Title: Phf20l1 PHD finger protein 20-like protein 1, Rattus norvegicus [A0A1W2Q6A4]

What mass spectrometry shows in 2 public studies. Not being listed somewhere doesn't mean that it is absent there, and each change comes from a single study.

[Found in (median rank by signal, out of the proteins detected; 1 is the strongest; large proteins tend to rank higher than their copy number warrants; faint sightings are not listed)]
cerebellum molecular layer  no. 1800 of 5100 (1 study)
INS-1E cells  no. 5500 of 10000 (1 study)

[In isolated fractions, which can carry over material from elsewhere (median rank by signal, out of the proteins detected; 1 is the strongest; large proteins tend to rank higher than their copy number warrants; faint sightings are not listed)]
INS-1E cells, nucleus  no. 1800 of 9300 (1 study)

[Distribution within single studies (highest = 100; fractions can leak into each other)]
fractions of INS-1E cells: nucleus 100, membranes 18, whole 12

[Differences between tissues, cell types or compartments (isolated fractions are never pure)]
nucleus vs total lysate, in Rattus norvegicus INS-1E cells: 7.7x higher (n=3)